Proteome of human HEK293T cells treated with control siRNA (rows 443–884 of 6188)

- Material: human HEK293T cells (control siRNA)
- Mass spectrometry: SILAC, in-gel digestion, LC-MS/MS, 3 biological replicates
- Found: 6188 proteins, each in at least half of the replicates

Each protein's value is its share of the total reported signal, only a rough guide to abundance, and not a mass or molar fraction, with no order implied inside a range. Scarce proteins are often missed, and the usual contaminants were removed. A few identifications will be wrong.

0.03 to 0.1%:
gene	description
ABCF1	ATP-binding cassette sub-family F member 1
ACADM	Medium-chain specific acyl-CoA dehydrogenase, mitochondrial
ACAT2	Acetyl-CoA acetyltransferase, cytosolic
ACTC1/ACTA1/ACTA2/…	Actin, alpha cardiac muscle 1
ACTN4	Alpha-actinin-4
ADAR	Double-stranded RNA-specific adenosine deaminase
ADH5	Alcohol dehydrogenase class-3
ADSS2	Adenylosuccinate synthetase isozyme 2
AGL	Glycogen debranching enzyme
AIMP1	Aminoacyl tRNA synthase complex-interacting multifunctional protein 1
ALDH1B1	Aldehyde dehydrogenase X, mitochondrial
ALDH2	Aldehyde dehydrogenase, mitochondrial
ALDH7A1	Alpha-aminoadipic semialdehyde dehydrogenase
ALYREF	THO complex subunit 4
ANXA11	Annexin A11
ANXA7	Annexin A7
AP1B1	AP-1 complex subunit beta-1
AP3D1	AP-3 complex subunit delta-1
APRT	Adenine phosphoribosyltransferase
ATP2A2	Sarcoplasmic/endoplasmic reticulum calcium ATPase 2
ATP5PB	ATP synthase peripheral stalk subunit b, mitochondrial
BAG6	Large proline-rich protein BAG6
BCLAF1	Bcl-2-associated transcription factor 1
BUB3	Mitotic checkpoint protein BUB3
BZW1	eIF5-mimic protein 2
CALU	Calumenin
CAPZA1	F-actin-capping protein subunit alpha-1
CAPZB	F-actin-capping protein subunit beta
CARS1	Cysteine--tRNA ligase, cytoplasmic
CCAR1	Cell division cycle and apoptosis regulator protein 1
CCAR2	Cell cycle and apoptosis regulator protein 2
CDK1	Cyclin-dependent kinase 1
CLIC1	Chloride intracellular channel protein 1
CLIC4	Chloride intracellular channel protein 4
CLTA	Clathrin light chain A
COPB2	Coatomer subunit beta'
COPS4	COP9 signalosome complex subunit 4
CPNE3	Copine-3
CSDE1	Cold shock domain-containing protein E1
CSNK2A1/CSNK2A3	Casein kinase II subunit alpha
CUL1	Cullin-1
CUL4B	Cullin-4B
CYB5R3	NADH-cytochrome b5 reductase 3
CYCS	Cytochrome c
CYFIP1	Cytoplasmic FMR1-interacting protein 1
DARS2	Aspartate--tRNA ligase, mitochondrial
DCTN2	Dynactin subunit 2
DDOST	Dolichyl-diphosphooligosaccharide--protein glycosyltransferase 48 kDa subunit
DDT/DDTL	D-dopachrome decarboxylase
DDX19A	ATP-dependent RNA helicase DDX19A
DDX6	Probable ATP-dependent RNA helicase DDX6
DEK	Protein DEK
DHX30	ATP-dependent RNA helicase DHX30
DNAJC8	DnaJ homolog subfamily C member 8
DNM1L	Dynamin-1-like protein
DNM2	Dynamin-2
ECHS1	Enoyl-CoA hydratase, mitochondrial
EEA1	Early endosome antigen 1
EEF1A2	Elongation factor 1-alpha 2
EIF2S1	Eukaryotic translation initiation factor 2 subunit 1
EIF3D	Eukaryotic translation initiation factor 3 subunit D
EIF3F	Eukaryotic translation initiation factor 3 subunit F
EIF3G	Eukaryotic translation initiation factor 3 subunit G
EIF3M	Eukaryotic translation initiation factor 3 subunit M
EIF5	Eukaryotic translation initiation factor 5
ELAVL1	ELAV-like protein 1
ELP1	Elongator complex protein 1
ESD	S-formylglutathione hydrolase
ETF1	Eukaryotic peptide chain release factor subunit 1
FAM50A	Protein FAM50A
FANCI	Fanconi anemia group I protein
FARSA	Phenylalanine--tRNA ligase alpha subunit
FARSB	Phenylalanine--tRNA ligase beta subunit
FERMT2	Fermitin family homolog 2
FUBP3	Far upstream element-binding protein 3
G6PD	Glucose-6-phosphate 1-dehydrogenase
GAPVD1	GTPase-activating protein and VPS9 domain-containing protein 1
GBF1	Golgi-specific brefeldin A-resistance guanine nucleotide exchange factor 1
GDI1	Rab GDP dissociation inhibitor alpha
GEMIN5	Gem-associated protein 5
GFPT1	Glutamine--fructose-6-phosphate aminotransferase [isomerizing] 1
GLRX3	Glutaredoxin-3
GSTO1	Glutathione S-transferase omega-1
H2AC14/H2AC12/H2AJ/…	Histone H2A type 1-J
HADH	Hydroxyacyl-coenzyme A dehydrogenase, mitochondrial
HADHB	Trifunctional enzyme subunit beta, mitochondrial
HARS1	Histidine--tRNA ligase, cytoplasmic
HCFC1	Host cell factor 1
HDAC1	Histone deacetylase 1
HINT1	Adenosine 5'-monophosphoramidase HINT1
HMGB3	High mobility group protein B3
HNRNPF	Heterogeneous nuclear ribonucleoprotein F
HSD17B12	Very-long-chain 3-oxoacyl-CoA reductase
IARS2	Isoleucine--tRNA ligase, mitochondrial
IDE	Insulin-degrading enzyme
IDH1	Isocitrate dehydrogenase [NADP] cytoplasmic
IDH3A	Isocitrate dehydrogenase [NAD] subunit alpha, mitochondrial
IDH3B	Isocitrate dehydrogenase [NAD] subunit beta, mitochondrial
IGF2R	Cation-independent mannose-6-phosphate receptor
IPO4	Importin-4
KIF11	Kinesin-like protein KIF11
KPNA2	Importin subunit alpha-1
LARP1	La-related protein 1
LETM1	Mitochondrial proton/calcium exchanger protein
LONP1	Lon protease homolog, mitochondrial
LRRC47	Leucine-rich repeat-containing protein 47
LRRC59	Leucine-rich repeat-containing protein 59
MACF1	Microtubule-actin cross-linking factor 1, isoforms 1/2/3/4/5
MAP2K2	Dual specificity mitogen-activated protein kinase kinase 2
MAPK1	Mitogen-activated protein kinase 1
MAT2A	S-adenosylmethionine synthase isoform type-2
MCM3	DNA replication licensing factor MCM3
MCM5	DNA replication licensing factor MCM5
MCM6	DNA replication licensing factor MCM6
MCM7	DNA replication licensing factor MCM7
MIF	Macrophage migration inhibitory factor
MSH6	DNA mismatch repair protein Msh6
MTHFD1L	Monofunctional C1-tetrahydrofolate synthase, mitochondrial
MTOR	Serine/threonine-protein kinase mTOR
MTREX	Exosome RNA helicase MTR4
MYCBP2	E3 ubiquitin-protein ligase MYCBP2
MYO6	Unconventional myosin-VI
NAA10	N-alpha-acetyltransferase 10
NAMPT	Nicotinamide phosphoribosyltransferase
NARS1	Asparagine--tRNA ligase, cytoplasmic
NSFL1C	NSFL1 cofactor p47
NSUN2	RNA cytosine C(5)-methyltransferase NSUN2
NUDT21	Cleavage and polyadenylation specificity factor subunit 5
NUDT5	ADP-sugar pyrophosphatase
NUP155	Nuclear pore complex protein Nup155
NUP205	Nuclear pore complex protein Nup205
NUP210	Nuclear pore membrane glycoprotein 210
NUP214	Nuclear pore complex protein Nup214
OTUB1	Ubiquitin thioesterase OTUB1
PCK2	Phosphoenolpyruvate carboxykinase [GTP], mitochondrial
PDHA1	Pyruvate dehydrogenase E1 component subunit alpha, somatic form, mitochondrial
PDLIM1	PDZ and LIM domain protein 1
PDS5A	Sister chromatid cohesion protein PDS5 homolog A
PFKL	ATP-dependent 6-phosphofructokinase, liver type
PGRMC1	Membrane-associated progesterone receptor component 1
PHB1	Prohibitin 1
PHB2	Prohibitin-2
PITRM1	Presequence protease, mitochondrial
PNP	Purine nucleoside phosphorylase
PNPT1	Polyribonucleotide nucleotidyltransferase 1, mitochondrial
PPM1G	Protein phosphatase 1G
PPP1CA	Serine/threonine-protein phosphatase PP1-alpha catalytic subunit
PPP5C	Serine/threonine-protein phosphatase 5
PRDX4	Peroxiredoxin-4
PRKAR2A	cAMP-dependent protein kinase type II-alpha regulatory subunit
PRMT1	Protein arginine N-methyltransferase 1
PRPS1	Ribose-phosphate pyrophosphokinase 1
PSMA4	Proteasome subunit alpha type-4
PSMA5	Proteasome subunit alpha type-5
PSMA6	Proteasome subunit alpha type-6
PSMB1	Proteasome subunit beta type-1
PSMB2	Proteasome subunit beta type-2
PSMB4	Proteasome subunit beta type-4
PSMB6	Proteasome subunit beta type-6
PTPN11	Tyrosine-protein phosphatase non-receptor type 11
RAB11B/RAB11A	Ras-related protein Rab-11B
RAB3GAP2	Rab3 GTPase-activating protein non-catalytic subunit
RAB5C	Ras-related protein Rab-5C
RAB7A	Ras-related protein Rab-7a
RBBP7	Histone-binding protein RBBP7
RBM26	RNA-binding protein 26
RBMX	RNA-binding motif protein, X chromosome
RCC1	Regulator of chromosome condensation
RCN1	Reticulocalbin-1
RDX	Radixin
RECQL	ATP-dependent DNA helicase Q1
RNPEP	Aminopeptidase B
RO60	RNA-binding protein RO60
RPA1	Replication protein A 70 kDa DNA-binding subunit
RPL12	Large ribosomal subunit protein uL11
RPL14	Large ribosomal subunit protein eL14
RPL22	Large ribosomal subunit protein eL22
RPL24	Large ribosomal subunit protein eL24
RPL29	Large ribosomal subunit protein eL29
RPL30	Large ribosomal subunit protein eL30
RPL32	Large ribosomal subunit protein eL32
RPL35	Large ribosomal subunit protein uL29
RPL35A	Large ribosomal subunit protein eL33
RPS15	Small ribosomal subunit protein uS19
RPS20	Small ribosomal subunit protein uS10
RPS21	Small ribosomal subunit protein eS21
RPS23	Small ribosomal subunit protein uS12
RPS24	Small ribosomal subunit protein eS24
RPS25	Small ribosomal subunit protein eS25
RRBP1	Ribosome-binding protein 1
RRP12	RRP12-like protein
SART3	Spliceosome associated factor 3, U4/U6 recycling protein
SBDS	Ribosome maturation protein SBDS
SDHA	Succinate dehydrogenase [ubiquinone] flavoprotein subunit, mitochondrial
SEC23IP	SEC23-interacting protein
SEPTIN11	Septin-11
SEPTIN2	Septin-2
SF3A3	Splicing factor 3A subunit 3
SNRNP70	U1 small nuclear ribonucleoprotein 70 kDa
SNX2	Sorting nexin-2
SOD1	Superoxide dismutase [Cu-Zn]
SRM	Spermidine synthase
SRP72	Signal recognition particle subunit SRP72
SRSF1	Serine/arginine-rich splicing factor 1
SRSF3	Serine/arginine-rich splicing factor 3
SRSF4	Serine/arginine-rich splicing factor 4
SSBP1	Single-stranded DNA-binding protein, mitochondrial
STAM	Signal transducing adapter molecule 1
STOML2	Stomatin-like protein 2, mitochondrial
STRAP	Serine-threonine kinase receptor-associated protein
SUPT5H	Transcription elongation factor SPT5
SYAP1	Synapse-associated protein 1
SYMPK	Symplekin
TBCA	Tubulin-specific chaperone A
TCEA1	Transcription elongation factor A protein 1
TCERG1	Transcription elongation regulator 1
TFG	Protein TFG
TIMM44	Mitochondrial import inner membrane translocase subunit TIM44
TNPO1	Transportin-1
TSN	Translin
TTLL12	Tubulin--tyrosine ligase-like protein 12
TUBB2B	Tubulin beta-2B chain
TXLNA	Alpha-taxilin
TXNDC5	Thioredoxin domain-containing protein 5
TXNRD1	Thioredoxin reductase 1, cytoplasmic
U2AF2	Splicing factor U2AF 65 kDa subunit
UBE2O	(E3-independent) E2 ubiquitin-conjugating enzyme
USP5	Ubiquitin carboxyl-terminal hydrolase 5
VAT1	Synaptic vesicle membrane protein VAT-1 homolog
WDR1	WD repeat-containing protein 1
XPNPEP1	Xaa-Pro aminopeptidase 1

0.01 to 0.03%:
symbol	protein_name
ABCD3	ATP-binding cassette sub-family D member 3
ABCF2	ATP-binding cassette sub-family F member 2
ACACA	Acetyl-CoA carboxylase 1
ACOT7	Cytosolic acyl coenzyme A thioester hydrolase
ACTN1	Alpha-actinin-1
AFDN	Afadin
AIMP2	Aminoacyl tRNA synthase complex-interacting multifunctional protein 2
ALDOC	Fructose-bisphosphate aldolase C
AP1G1	AP-1 complex subunit gamma-1
APMAP	Adipocyte plasma membrane-associated protein
ASS1	Argininosuccinate synthase
ATP1B3	Sodium/potassium-transporting ATPase subunit beta-3
ATP2B1	Plasma membrane calcium-transporting ATPase 1
ATP5F1C	ATP synthase F(1) complex subunit gamma, mitochondrial
ATP5PO	ATP synthase peripheral stalk subunit OSCP, mitochondrial
ATP6V1B2	V-type proton ATPase subunit B, brain isoform
BLMH	Bleomycin hydrolase
BLVRA	Biliverdin reductase A
BLVRB	Flavin reductase (NADPH)
BOLA2	BolA-like protein 2
BPNT1	3'(2'),5'-bisphosphate nucleotidase 1
BSG	Basigin
BTF3	Transcription factor BTF3
C1QBP	Complement component 1 Q subcomponent-binding protein, mitochondrial
CAPRIN1	Caprin-1
CCDC124	Coiled-coil domain-containing protein 124
CCDC47	PAT complex subunit CCDC47
CDV3	Protein CDV3 homolog
CELF1	CUGBP Elav-like family member 1
CHMP4B	Charged multivesicular body protein 4b
CHORDC1	Cysteine and histidine-rich domain-containing protein 1
CLINT1	Clathrin interactor 1
CLUH	Clustered mitochondria homolog
CMPK1	UMP-CMP kinase
COPS2	COP9 signalosome complex subunit 2
COPS3	COP9 signalosome complex subunit 3
CPD	Carboxypeptidase D
CPSF6	Cleavage and polyadenylation specificity factor subunit 6
CPSF7	Cleavage and polyadenylation specificity factor subunit 7
CSTB	Cystatin-B
CSTF2	Cleavage stimulation factor subunit 2
CUL2	Cullin-2
DBNL	Drebrin-like protein
DDX21	Nucleolar RNA helicase 2
DDX42	ATP-dependent RNA helicase DDX42
DFFA	DNA fragmentation factor subunit alpha
DLAT	Dihydrolipoyllysine-residue acetyltransferase component of pyruvate dehydrogenase complex, mitochondrial
DLST	Dihydrolipoyllysine-residue succinyltransferase component of 2-oxoglutarate dehydrogenase complex, mitochondrial
DNAJA1	DnaJ homolog subfamily A member 1
DNMT1	DNA (cytosine-5)-methyltransferase 1
DOCK7	Dedicator of cytokinesis protein 7
DPP3	Dipeptidyl peptidase 3
DPYSL5	Dihydropyrimidinase-related protein 5
DRG1	Developmentally-regulated GTP-binding protein 1
DTYMK	Thymidylate kinase
DYNC1I2	Cytoplasmic dynein 1 intermediate chain 2
DYNC1LI1	Cytoplasmic dynein 1 light intermediate chain 1
ECI1	Enoyl-CoA delta isomerase 1, mitochondrial
EIF3H	Eukaryotic translation initiation factor 3 subunit H
EMD	Emerin
ENAH	Protein enabled homolog
EPHX1	Epoxide hydrolase 1
ERO1A	ERO1-like protein alpha
ERP29	Endoplasmic reticulum resident protein 29
ERP44	Endoplasmic reticulum resident protein 44
ESYT1	Extended synaptotagmin-1
FAF2	FAS-associated factor 2
FKBP5	Peptidyl-prolyl cis-trans isomerase FKBP5
FSCN1	Fascin
FUS	RNA-binding protein FUS
G3BP2	Ras GTPase-activating protein-binding protein 2
GIGYF2	GRB10-interacting GYF protein 2
GSS	Glutathione synthetase
GTF3C1	General transcription factor 3C polypeptide 1
H1-10	Histone H1.10
H2BC21/H2BC3/H2BC17/…	Histone H2B type 2-E
HDGFL2	Hepatoma-derived growth factor-related protein 2
HNRNPA0	Heterogeneous nuclear ribonucleoprotein A0
HNRNPH3	Heterogeneous nuclear ribonucleoprotein H3
HNRNPR	Heterogeneous nuclear ribonucleoprotein R
HNRNPUL1	Heterogeneous nuclear ribonucleoprotein U-like protein 1
HSD17B4	Peroxisomal multifunctional enzyme type 2
HSP90AB2P	Putative heat shock protein HSP 90-beta 2
HSPB1	Heat shock protein beta-1
HTATSF1	17S U2 SnRNP complex component HTATSF1
IDH2	Isocitrate dehydrogenase [NADP], mitochondrial
IGF2BP3	Insulin-like growth factor 2 mRNA-binding protein 3
KCTD12	BTB/POZ domain-containing protein KCTD12
LMAN1	Protein ERGIC-53
LRBA	Lipopolysaccharide-responsive and beige-like anchor protein
LRRC40	Leucine-rich repeat-containing protein 40
LUC7L3	Luc7-like protein 3
MARCKS	Myristoylated alanine-rich C-kinase substrate
MARCKSL1	MARCKS-related protein
MCM4	DNA replication licensing factor MCM4
ME2	NAD-dependent malic enzyme, mitochondrial
MSH2	DNA mismatch repair protein Msh2
MTA2	Metastasis-associated protein MTA2
NAE1	NEDD8-activating enzyme E1 regulatory subunit
NANS	N-acetylneuraminate-9-phosphate synthase
NCAPG	Condensin complex subunit 3
NCBP1	Nuclear cap-binding protein subunit 1
NMT1	Glycylpeptide N-tetradecanoyltransferase 1
NOMO2/NOMO3	BOS complex subunit NOMO2
NUP133	Nuclear pore complex protein Nup133
NUP153	Nuclear pore complex protein Nup153
NUP160	Nuclear pore complex protein Nup160
PCNP	PEST proteolytic signal-containing nuclear protein
PDAP1	28 kDa heat- and acid-stable phosphoprotein
PDCD5	Programmed cell death protein 5
PDHB	Pyruvate dehydrogenase E1 component subunit beta, mitochondrial
PELP1	Proline-, glutamic acid- and leucine-rich protein 1
PGLS	6-phosphogluconolactonase
PITPNB	Phosphatidylinositol transfer protein beta isoform
POLR3A	DNA-directed RNA polymerase III subunit RPC1
PPAT	Amidophosphoribosyltransferase
PPID	Peptidyl-prolyl cis-trans isomerase D
PPP2R2A	Serine/threonine-protein phosphatase 2A 55 kDa regulatory subunit B alpha isoform
PRDX5	Peroxiredoxin-5, mitochondrial
PRPF40A	Pre-mRNA-processing factor 40 homolog A
PRPF6	Pre-mRNA-processing factor 6
PRPSAP2	Phosphoribosyl pyrophosphate synthase-associated protein 2
PRRC2A	Protein PRRC2A
PSMB3	Proteasome subunit beta type-3
PSMD10	26S proteasome non-ATPase regulatory subunit 10
PSMD14	26S proteasome non-ATPase regulatory subunit 14
PSMD4	26S proteasome non-ATPase regulatory subunit 4
PSMD8	26S proteasome non-ATPase regulatory subunit 8
PSME1	Proteasome activator complex subunit 1
PSME2	Proteasome activator complex subunit 2
PSME3	Proteasome activator complex subunit 3
PUM1	Pumilio homolog 1
PYCR1	Pyrroline-5-carboxylate reductase 1, mitochondrial
PYCR2	Pyrroline-5-carboxylate reductase 2
PYGB	Glycogen phosphorylase, brain form
RAB6A	Ras-related protein Rab-6A
RBM12	RNA-binding protein 12
RBM25	RNA-binding protein 25
RBM39	RNA-binding protein 39
RNH1	Ribonuclease inhibitor
RPA2	Replication protein A 32 kDa subunit
RPL34	Large ribosomal subunit protein eL34
RPL36	Large ribosomal subunit protein eL36
RPS26/RPS26P11	Small ribosomal subunit protein eS26
RPS27	Small ribosomal subunit protein eS27
RPS28	Small ribosomal subunit protein eS28
RRP1B	Ribosomal RNA processing protein 1 homolog B
RTN4	Reticulon-4
SACM1L	Phosphatidylinositol-3-phosphatase SAC1
SAR1A	Small COPII coat GTPase SAR1A
SARNP	SAP domain-containing ribonucleoprotein
SCFD1	Sec1 family domain-containing protein 1
SCRN1	Secernin-1
SEC16A	Protein transport protein Sec16A
SEC22B	Vesicle-trafficking protein SEC22b
SEC23A	Protein transport protein Sec23A
SEC24C	Protein transport protein Sec24C
SEC61A1	Protein transport protein Sec61 subunit alpha isoform 1
SEPTIN9	Septin-9
SF1	Splicing factor 1
SF3A2	Splicing factor 3A subunit 2
SFXN1	Sideroflexin-1
SH3GL1	Endophilin-A2
SLC25A6	ADP/ATP translocase 3
SMARCA4	SWI/SNF-related matrix-associated actin-dependent regulator of chromatin subfamily A member 4
SMARCC1	SWI/SNF complex subunit SMARCC1
SMCHD1	Structural maintenance of chromosomes flexible hinge domain-containing protein 1
SNRPA	U1 small nuclear ribonucleoprotein A
SNRPA1	U2 small nuclear ribonucleoprotein A'
SNRPB/SNRPN	Small nuclear ribonucleoprotein-associated proteins B and B'
SNRPB2	U2 small nuclear ribonucleoprotein B''
SNRPD2	Small nuclear ribonucleoprotein Sm D2
SOD2	Superoxide dismutase [Mn], mitochondrial
SRPRB	Signal recognition particle receptor subunit beta
SRSF7	Serine/arginine-rich splicing factor 7
STT3A	Dolichyl-diphosphooligosaccharide--protein glycosyltransferase subunit STT3A
SUGT1	Protein SGT1 homolog
SUMO2	Small ubiquitin-related modifier 2
SUMO3	Small ubiquitin-related modifier 3
SUPT6H	Transcription elongation factor SPT6
TAB3	TGF-beta-activated kinase 1 and MAP3K7-binding protein 3
TARDBP	TAR DNA-binding protein 43
TBCB	Tubulin-folding cofactor B
TFRC	Transferrin receptor protein 1
THOC2	THO complex subunit 2
THOP1	Thimet oligopeptidase
THRAP3	Thyroid hormone receptor-associated protein 3
TOMM70	Mitochondrial import receptor subunit TOM70
TPD52L2	Tumor protein D54
TPM4	Tropomyosin alpha-4 chain
TPP2	Tripeptidyl-peptidase 2
TSNAX	Translin-associated protein X
TUBB6	Tubulin beta-6 chain
UBA6	Ubiquitin-like modifier-activating enzyme 6
UBE2L3/UBE2L5	Ubiquitin-conjugating enzyme E2 L3
UBE2M	NEDD8-conjugating enzyme Ubc12
UBE2N/UBE2NL	Ubiquitin-conjugating enzyme E2 N
UBE2V1	Ubiquitin-conjugating enzyme E2 variant 1
UBQLN1	Ubiquilin-1
UBQLN4	Ubiquilin-4
UCHL3	Ubiquitin carboxyl-terminal hydrolase isozyme L3
UMPS	Uridine 5'-monophosphate synthase
USP14	Ubiquitin carboxyl-terminal hydrolase 14
UTRN	Utrophin
WDHD1	WD repeat and HMG-box DNA-binding protein 1
WDR44	WD repeat-containing protein 44
XPOT	Exportin-T
XRN2	5'-3' exoribonuclease 2
YBX3	Y-box-binding protein 3
YTHDF3	YTH domain-containing family protein 3
ZYX	Zyxin